**Mus musculus Hmga2 High mobility group protein HMGI-C**

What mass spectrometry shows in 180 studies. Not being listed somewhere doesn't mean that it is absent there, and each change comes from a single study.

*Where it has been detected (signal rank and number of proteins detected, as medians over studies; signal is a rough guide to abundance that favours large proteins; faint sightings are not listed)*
  immortalized macrophages: no. 110 of 1900 (1 study)
  primary myoblasts: no. 230 of 5000 (2 studies, 52 to 410)
  pancreatic cancer organoids: no. 240 of 5100 (1 study)
  pancreatic cancer cells: no. 320 of 7100 (1 study)
  small cell lung cancer cells: no. 330 of 5700 (1 study)
  RIL-175 cells: no. 190 of 1900 (1 study)
  MC3T3 cells: no. 100 of 480 (1 study)
  bEnd.3 cells: no. 430 of 5300 (2 studies, 380 to 480)
  hematopoietic progenitor cells: no. 480 of 6600 (1 study)
  blastocyst: no. 430 of 4400 (3 studies, 220 to 950)
  NIH-3T3 cells: no. 540 of 4600 (8 studies, middle half 330 to 880)
  skin fibroblasts: no. 650 of 5400 (1 study)
  podocytes: no. 770 of 7400 (1 study)
  blood progenitor cells: no. 820 of 8300 (1 study)
  lens: no. 500 of 3100 (2 studies, 490 to 500)
  posterior presomitic mesoderm: no. 800 of 7400 (1 study)
  pericytes: no. 720 of 5000 (1 study)
  calvarial osteoblasts: no. 720 of 4800 (1 study)
  pulmonary artery smooth muscle cells: no. 490 of 2200 (1 study)
  embryonic fibroblasts: no. 720 of 4800 (24 studies, middle half 340 to 1200)
  AML12 cells: no. 810 of 5800 (2 studies, 790 to 840)
  tenocytes: no. 850 of 6200 (1 study)
  lung adenocarcinoma cells: no. 830 of 5500 (1 study)
  anterior presomitic mesoderm: no. 980 of 7500 (1 study)
  somites: no. 1000 of 7500 (1 study)
  3T3-L1 adipocytes: no. 580 of 2200 (1 study)
  fetal liver HSPCs: no. 780 of 3800 (1 study)
  RAW264.7 cells (Mus musculus with Streptococcus suis): no. 760 of 2800 (1 study)
  kidney medullary cells: no. 940 of 4200 (1 study)
  mammary tumor cells: no. 760 of 2700 (1 study)
  head: no. 1200 of 5800 (1 study)
  bone marrow-derived macrophages: no. 1100 of 5100 (7 studies, 620 to 3900)
  BV-2 cells: no. 1200 of 6200 (3 studies, 760 to 2100)
  bone marrow-derived macrophages (Mus musculus with Mycobacterium avium): no. 740 of 2100 (1 study)
  MEF cells: no. 1200 of 5100 (1 study)
  cortical projection neurons: no. 610 of 1400 (1 study)
  late 2-cell embryo: no. 1200 of 5200 (2 studies, 980 to 1400)
  MII oocytes: no. 1300 of 5200 (2 studies, 1200 to 1300)
  late 1-cell embryo: no. 1300 of 5200 (2 studies, 1200 to 1400)
  cardiac outflow tract: no. 1500 of 6200 (1 study)
  embryo: no. 1400 of 5400 (2 studies, 950 to 1900)
  spinal cord stem cell cultures: no. 1400 of 4900 (1 study)
  RAW264.7 cells: no. 1400 of 5300 (3 studies, 460 to 2400)
  glomerular endothelial cells: no. 1300 of 4000 (1 study)
  immortalized bone marrow-derived macrophages: no. 1300 of 3900 (4 studies, 750 to 1900)
  C2C12 cells: no. 1600 of 6100 (2 studies, 1100 to 2100)
  Hoxb8-FL cells: no. 1100 of 2600 (1 study)
  tail tendon: no. 1000 of 2300 (1 study)
  embryo head: no. 1900 of 7400 (1 study)
  pancreatic epithelial cells: no. 1600 of 5400 (1 study)
  renal proximal tubule cells: no. 1000 of 2000 (1 study)
  neural stem cells: no. 1800 of 6200 (2 studies, 1300 to 2400)
  mIMCD-3 cells: no. 1700 of 5100 (2 studies, 1300 to 2200)
  LLC cells: no. 1800 of 5500 (1 study)
  cardiac endothelial cells: no. 1200 of 2100 (1 study)
  muscle stem cells: no. 1900 of 5900 (2 studies, 530 to 3400)
  IMG microglial cells: no. 2400 of 7700 (2 studies, 1900 to 2900)
  fibroblasts: no. 2200 of 6400 (2 studies, 960 to 3400)
  embryonic stem cells: no. 2200 of 6600 (8 studies, middle half 1400 to 3700)
  gastric epithelial cells: no. 1800 of 4400 (1 study)
  KP-1 cells: no. 1700 of 3600 (1 study)
  ML-1 cells: no. 2300 of 7000 (1 study)
  oocytes and preimplantation embryos: no. 1400 of 2600 (1 study)
  gastruloids: no. 1900 of 4400 (1 study)
  colon epithelium (Mus musculus with Citrobacter rodentium): no. 2300 of 6300 (1 study)
  Pfa1 cells: no. 1900 of 4100 (1 study)
  liver sinusoidal endothelial cells: no. 2500 of 6500 (1 study)
  lung tumor-derived cells: no. 1400 of 2000 (1 study)
  colon epithelial cells: no. 2600 of 6800 (3 studies, 1300 to 3200)
  cancer-associated fibroblasts: no. 2400 of 5500 (1 study)
  kidney glomerulus: no. 3000 of 8800 (1 study)
  cortical neurons: no. 2600 of 6000 (3 studies, 2100 to 4600)
  gonadal white adipocytes: no. 3000 of 7600 (1 study)
  KPK cells: no. 2100 of 3700 (1 study)
  intestinal organoids: no. 2400 of 4600 (1 study)
  glomerulus: no. 2800 of 6300 (3 studies, 2600 to 5000)
  cortical astrocytes: no. 2900 of 6500 (1 study)
  stomach: no. 3200 of 7700 (3 studies, 2800 to 4800)
  full-grown oocytes: no. 2100 of 3400 (1 study)
  oocytes: no. 2600 of 4700 (2 studies, 1600 to 3600)
  cultured microglia: no. 3300 of 7000 (1 study)
  large intestine: no. 3400 of 7300 (1 study)
  skeletal muscle: no. 2800 of 5100 (2 studies, 1300 to 4400)
  spinal cord neural stem cells: no. 2900 of 5400 (1 study)
  N9 microglia: no. 3200 of 6300 (1 study)
  small intestine: no. 2900 of 5200 (1 study)
  cecum: no. 2700 of 4200 (1 study)
  B16-F10 cells: no. 3600 of 7400 (1 study)
  blood basophils: no. 2600 of 3700 (1 study)
  CLU177 cells: no. 2700 of 4100 (1 study)
  neural retina: no. 3400 of 6200 (2 studies, 2800 to 3900)
  neocortex: no. 3100 of 5100 (1 study)
  iKras PDAC cells: no. 3300 of 5100 (1 study)
  brain: no. 4100 of 7400 (1 study)
  glomeruli: no. 4800 of 9700 (1 study)
  ovary: no. 4500 of 7900 (1 study)
  liver: no. 3900 of 5900 (2 studies, 3900 to 4000)
  lung fibroblasts: no. 4300 of 7100 (1 study)
  intestinal epithelial cells: no. 4900 of 7300 (1 study)

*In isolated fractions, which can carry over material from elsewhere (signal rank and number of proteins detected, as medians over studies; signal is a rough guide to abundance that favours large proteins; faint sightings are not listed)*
  dermal fibroblasts, extracellular matrix: no. 74 of 250 (1 study)
  iKras PDAC cells, OOPS organic phase: no. 250 of 2600 (1 study)
  RAW264.7 cells, exosomes: no. 200 of 790 (1 study)
  pancreatic cancer cell lines, culture medium: no. 190 of 650 (1 study)
  3T3-J2 fibroblasts, culture medium: no. 270 of 1100 (1 study)
  8661 pancreatic cancer cells, culture medium: no. 610 of 2600 (1 study)
  9091 pancreatic cancer cells, culture medium: no. 630 of 2700 (1 study)
  dental epithelium, nucleus: no. 570 of 2000 (1 study)
  C2C12 cells, nucleus: no. 1200 of 5800 (1 study)
  lung, nuclear extract: no. 1800 of 7400 (1 study)
  bone marrow, membranes: no. 2400 of 8900 (1 study)

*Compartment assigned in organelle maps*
  nucleus, including nuclear pore complex: cortical neurons
  nuclear pore complex/nuclear: primary neurons
  nuclear chromatin: E14TG2a cells
  chromatin: E14TG2a cells

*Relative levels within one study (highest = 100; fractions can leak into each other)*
  glomerular endothelial cells 100, podocytes 20
  blastocyst 100, morula 32, 8-cell embryo 19, late 2-cell embryo 16, down to late 1-cell embryo 15
  BV-2 cells 100, cultured microglia 15
  brain 100, stomach 78, liver 73, large intestine 72, down to lung 50
  fractions of neural stem cells: nucleus 100, whole 5, cytosol 5

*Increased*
  blastocyst vs full-grown oocyte, in blastocysts from C57BL/6J female x PWK/PhJ male mice, cultured in vitro from 8-cell embryos vs full-grown oocytes of C57BL/6J female mice: 8.5-fold (n=2)
  CYLD-deficient vs wild-type, day 3 of reprogramming, in mouse embryonic fibroblasts and early iPSC colonies during reprogramming with Yamanaka factors: 1.8-fold (n=3)
  cycloheximide (9 h) vs untreated (9 h), in cultured early preimplantation embryos of mice: 5.5-fold (n=2)
  MG132 (9 h) vs untreated (9 h), in cultured early preimplantation embryos of mice: 5-fold (n=2)
  Clpp knockout vs control, both with non-targeting siRNA, in immortalized mouse embryonic fibroblasts: 1.8-fold (n=3)
  Lonp1 siRNA knockdown (48 h) vs non-targeting siRNA, in immortalized mouse embryonic fibroblasts: 1.5-fold (n=3)
  Clpp knockout plus Lonp1 knockdown vs control, in immortalized mouse embryonic fibroblasts: 2.2-fold (n=3)
  CLPP siRNA vs non-targeting control siRNA, in mouse embryonic fibroblasts: 1.7-fold (n=4)
  serum/LIF steady state vs 2iL ground state, in mouse E14Tg2a embryonic stem cells: 4.3-fold (n=3)
  50 nM rapamycin (40 h) vs DMSO in control cells, in mouse EPP2 pancreatic cancer cells with doxycycline-induced Cas9: 1.7-fold (n=5)
  50 nM rapamycin (40 h) vs DMSO in Ctu1 knockout cells, in mouse EPP2 pancreatic cancer cells with doxycycline-induced Cas9: 1.7-fold (n=5)
  50 nM rapamycin (40 h) vs DMSO in Elp3 knockout cells, in mouse EPP2 pancreatic cancer cells with doxycycline-induced Cas9: 1.7-fold (n=5)
  120 h vs 0 h, in mouse embryonic stem cell-derived gastruloids: 3.5-fold (n=3)
  96 h vs 0 h, in mouse embryonic stem cell-derived gastruloids: 4.9-fold (n=3)
  Kras G12D induction (doxycycline 24 h) vs uninduced, in RNA-crosslinked protein interface fraction (OOPS) of mouse iKras pancreatic ductal adenocarcinoma cells: 2.2-fold (n=6)
  Kras G12D induction (doxycycline 24 h) vs uninduced, in organic phase (non-RNA-bound) protein fraction (OOPS) of mouse iKras pancreatic ductal adenocarcinoma cells: 2.1-fold (n=8)
  Kras G12D induction (doxycycline 24 h) vs uninduced, in mouse iKras pancreatic ductal adenocarcinoma cells: 2.3-fold (n=2)
  Slc6a6 (TauT) knockout vs wild type, in Lin-negative leukemia stem cells sorted from spleens of leukemic mice: 7.1-fold (n=5)
  low arginine vs normal arginine medium, both with DMSO, in mouse MBEC4 brain microvascular endothelial cells: 1.6-fold (n=3)
  low arginine vs normal arginine medium, both with GCN2iB, in mouse MBEC4 brain microvascular endothelial cells: 1.8-fold (n=3)
  morula vs 8-cell embryo, in mouse oocytes and preimplantation embryos: 1.6-fold (n=3)
  valinomycin vs vehicle, in mouse NIH-3T3 fibroblasts: 3.4-fold (n=3)
  cycloheximide vs control, in mouse NIH/3T3 fibroblasts: 1.6-fold (n=4)
  Erk1 R84H vs wild-type Erk1, day 1, in NIH3T3 mouse fibroblast stable clones expressing human Erk1: 3.4-fold (n=3)
  Erk1 R84S vs wild-type Erk1, day 3, in NIH3T3 mouse fibroblast stable clones expressing human Erk1: 3.3-fold (n=3)
  Erk1 R84H vs wild-type Erk1, day 3, in NIH3T3 mouse fibroblast stable clones expressing human Erk1: 4.3-fold (n=3)
  postnatal day 5 vs day 2, in oocytes isolated from mouse ovaries: 6.2-fold (n=6)
  IFN-γ and LPS (24 h) vs untreated, in mouse RAW264.7 macrophage cell line: 2.7-fold (n=3, technical repeats)
  spared nerve injury vs sham surgery, 14 days after, in sciatic nerve of 4-week-old male mice: 1.6-fold (n=6)

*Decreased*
  low-quality vs standard-quality feeder layer, medium at 6 h, in conditioned medium of lethally irradiated mouse 3T3-J2 fibroblast feeder cells: 2-fold (n=3)
  low-quality vs standard-quality feeder layer, medium at 16 h, in conditioned medium of lethally irradiated mouse 3T3-J2 fibroblast feeder cells: 1.6-fold (n=3)
  Psme3 siRNA vs control luciferase siRNA, in mouse C2C12 myoblast cells: 1.7-fold (n=2)
  wild-type C. rodentium-attached cells (6 dpi) vs uninfected, in EpCAM+ colonic epithelial cells sorted from distal colon of C57BL/6 mice: 2.5-fold (n=3)
  CRM12 C. rodentium-attached cells (6 dpi) vs uninfected, in EpCAM+ colonic epithelial cells sorted from distal colon of C57BL/6 mice: 1.8-fold (n=3)
  oxaliplatin (50 uM, 48 h) vs vehicle, in cultured dorsal root ganglion explants of adult wild-type mice: quantified only in Vehicle (n=4)
  oxaliplatin (25 uM, 48 h) vs vehicle, in cultured dorsal root ganglion explants of adult wild-type mice: quantified only in Vehicle (n=4)
  day 3 vs day 0 of reprogramming, wild-type, in mouse embryonic fibroblasts and early iPSC colonies during reprogramming with Yamanaka factors: 7.3-fold (n=3)
  day 3 vs day 0 of reprogramming, CYLD-deficient, in mouse embryonic fibroblasts and early iPSC colonies during reprogramming with Yamanaka factors: 5.4-fold (n=3)
  2iL to serum/LIF for 7 days vs 2iL, in mouse E14Tg2a embryonic stem cells: quantified only in 2iL ground state (n=3)
  2i + LIF medium vs serum + LIF medium, in chromatin purified by SPACE from 46C mouse embryonic stem cells: 1.8-fold (n=2)
  cyclopiazonic acid (36 h) vs untreated, in cranial motor neurons induced from mouse embryonic stem cells: 2.1-fold (n=2)
  72 h vs 0 h, in mouse embryonic stem cell-derived gastruloids: 2-fold (n=3)
  48 h vs 0 h, in mouse embryonic stem cell-derived gastruloids: 2.2-fold (n=3)
  Lrrc58 siRNA B vs scramble siRNA, in primary hepatocytes isolated from mouse liver, cultured: 1.5-fold (n=5)
  Kdm5b knockout pool vs wild type, both with 50 mM ethanol for 24 h, in immortalized adult-derived mouse microglial (IMG) cells: 2.4-fold (n=3)
  differentiated enterocyte-like state (Wnt inhibition with IWP-2) vs crypt-like state (Wnt stimulation with CHIR99021), in mini-gut organoids grown from mouse Lgr5+ intestinal stem cells in Matrigel: 2.7-fold (n=3)
  differentiated (Wnt inhibition, IWP-2) vs crypt-like (Wnt stimulation, CHIR99021), in mini-gut organoids grown in Matrigel from mouse Lgr5+ intestinal stem cells: 2.6-fold (n=3)
  4 weeks vs 1 week of age, in kidney of C57BL/6J mice: 4.6-fold (n=10)
  postnatal day 1 vs embryonic day 15.5, wild type, in whole lenses of postnatal day 1 C57BL/6J mice vs whole lenses of embryonic day 15.5 C57BL/6J mice: 1.7-fold (n=3)
  postnatal day 30 vs postnatal day 1, wild type, in whole lenses of postnatal day 30 C57BL/6J mice vs whole lenses of postnatal day 1 C57BL/6J mice: 1.9-fold (n=3)
  postnatal day 21 vs day 15, in oocytes isolated from mouse ovaries: 1.6-fold (n=6)
  ERK inhibitor (24 h) vs DMSO, in primary myoblasts isolated from mouse gastrocnemius muscle and expanded in culture: 1.8-fold (n=3)
  14-week-old vs 4-week-old females, in sciatic nerve of C57BL/6J mice: 2.6-fold (n=3)
  4 weeks vs 1 week of age, in spleen of C57BL/6J mice: 2.5-fold (n=10)

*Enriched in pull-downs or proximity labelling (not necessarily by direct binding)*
  EdU pulse vs DMSO control, harvested immediately, in streptavidin pull-downs of EdU-labelled DNA-bound proteins from murine polyomavirus-infected C57 mouse embryonic fibroblasts: 3.2-fold (n=5)
  FOXL2 antibody pull-down vs no-antibody control, E14.5, in chromatin from ovaries of E14.5 C57BL/6 mouse embryos: quantified only in E14.5 FOXL2 (n=2)
  Mta2-GFP pull-down vs untagged control pull-down, both after Mbd3 deletion, in anti-GFP pull-downs from nuclear extracts of mouse E14 embryonic stem cells: quantified only in Mta2 bait Mbd3 deleted (n=3, technical repeats)
  flow-sorted mitotic chromosomes vs mitotic lysate pellet, in mitotic lysate pellet of metaphase-arrested mouse E14Tg2a embryonic stem cells: quantified only in Sorted chromosomes (n=3)
  double-stranded ISD vs single-stranded ISD DNA, in nucleic acid affinity pull-downs from lysates of mouse RAW 264.7 macrophages: 13-fold (n=4)

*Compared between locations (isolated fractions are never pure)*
  BFP-positive vs reporter-negative cells, in FACS-sorted cells from mouse embryonic stem cell-derived gastruloids: 6.9-fold lower (n=3)
  GFP-positive vs reporter-negative cells, in FACS-sorted cells from mouse embryonic stem cell-derived gastruloids: 1.6-fold lower (n=3)
  mesangial cells vs endothelial cells, in Mus musculus: quantified only in endothelial (n=5)
  nucleus vs whole cell input, in mouse neural stem cells: 18-fold higher (n=4)
  nucleus vs cytosol, in mouse neural stem cells: 20-fold higher (n=4)
  podocytes vs endothelial cells, in Mus musculus: 4.7-fold lower (n=5)

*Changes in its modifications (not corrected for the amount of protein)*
  S100 phosphorylation (P52927): insulin stimulation vs no insulin, both untreated, in 3T3-L1 adipocytes differentiated in culture from fibroblasts: 2.1-fold lower (n=4)
  S100 phosphorylation (P52927): dexamethasone vs untreated, both unstimulated, in mouse 3T3-L1 adipocytes differentiated in culture: 2.8-fold higher (n=4)
  S100 phosphorylation (P52927): p38a deletion (4-hydroxytamoxifen) vs ethanol vehicle, in mouse mammary tumour cells with a conditional p38a (Mapk14) allele, SILAC-labelled cultures, phosphopeptide-enriched: 1.6-fold higher (n=7)
  S100 phosphorylation (P52927): full-length Fgfr2 overexpression vs GFP, in mouse NMuMG mammary epithelial cells stably expressing the indicated construct: 1.7-fold higher (n=4)
  S100 phosphorylation (P52927): Fgfr2 lacking exon 18 overexpression vs GFP, in mouse NMuMG mammary epithelial cells stably expressing the indicated construct: 2.8-fold higher (n=4)
  S100 phosphorylation (P52927): Fgfr2 lacking exon 18 vs full-length Fgfr2, in mouse NMuMG mammary epithelial cells stably expressing the indicated construct: 1.7-fold higher (n=4)
  S100 phosphorylation (P52927): Fgfr2 lacking exon 18 fused to Bicc1 vs full-length Fgfr2 fused to Bicc1, in mouse NMuMG mammary epithelial cells stably expressing the indicated construct: 1.8-fold higher (n=3)
  S101 phosphorylation (P52927): 32 °C vs 37 °C, both in 350 mOsm/l medium, in quiescent primary lung fibroblasts from mice, grown to confluence in culture: 1.3-fold lower (n=2)
  S104 phosphorylation (P52927): insulin stimulation vs no insulin, both untreated, in 3T3-L1 adipocytes differentiated in culture from fibroblasts: 2.1-fold lower (n=4)
  S104 phosphorylation (P52927): p38a deletion (4-hydroxytamoxifen) vs ethanol vehicle, in mouse mammary tumour cells with a conditional p38a (Mapk14) allele, SILAC-labelled cultures, phosphopeptide-enriched: 1.7-fold higher (n=7)
  S104 phosphorylation (P52927): full-length Fgfr2 overexpression vs GFP, in mouse NMuMG mammary epithelial cells stably expressing the indicated construct: 1.5-fold higher (n=4)
  S104 phosphorylation (P52927): Fgfr2 lacking exon 18 overexpression vs GFP, in mouse NMuMG mammary epithelial cells stably expressing the indicated construct: 2.4-fold higher (n=4)
  S104 phosphorylation (P52927): Fgfr2 lacking exon 18 fused to Bicc1 vs full-length Fgfr2 fused to Bicc1, in mouse NMuMG mammary epithelial cells stably expressing the indicated construct: 1.6-fold higher (n=3)
  S2 phosphorylation (P52927): p38a deletion (4-hydroxytamoxifen) vs ethanol vehicle, in mouse mammary tumour cells with a conditional p38a (Mapk14) allele, SILAC-labelled cultures, phosphopeptide-enriched: 1.6-fold higher (n=7)
  S44 phosphorylation (P52927): TNF vs untreated, both insulin-stimulated, in mouse 3T3-L1 adipocytes differentiated in culture: 2.3-fold higher (n=4)
  S44 phosphorylation (P52927): TNF vs untreated, both unstimulated, in mouse 3T3-L1 adipocytes differentiated in culture: 2.6-fold higher (n=4)
  S44 phosphorylation (P52927): 24 h of epiblast-like cell induction vs untreated, in mouse embryonic stem cells (E14TG2a) differentiated towards epiblast-like cells: 2.7-fold higher (n=4)
  S44 phosphorylation (P52927): full-length Fgfr2 overexpression vs GFP, in mouse NMuMG mammary epithelial cells stably expressing the indicated construct: 1.7-fold higher (n=4)
  S44 phosphorylation (P52927): Fgfr2 lacking exon 18 overexpression vs GFP, in mouse NMuMG mammary epithelial cells stably expressing the indicated construct: 4.1-fold higher (n=4)
  S44 phosphorylation (P52927): Fgfr2 lacking exon 18 vs full-length Fgfr2, in mouse NMuMG mammary epithelial cells stably expressing the indicated construct: 2.4-fold higher (n=4)
  S44 phosphorylation (P52927): Fgfr2 lacking exon 18 fused to Bicc1 vs full-length Fgfr2 fused to Bicc1, in mouse NMuMG mammary epithelial cells stably expressing the indicated construct: 2.1-fold higher (n=3)
  T96 phosphorylation (P52927): dexamethasone vs untreated, both insulin-stimulated, in mouse 3T3-L1 adipocytes differentiated in culture: 2.6-fold lower (n=4)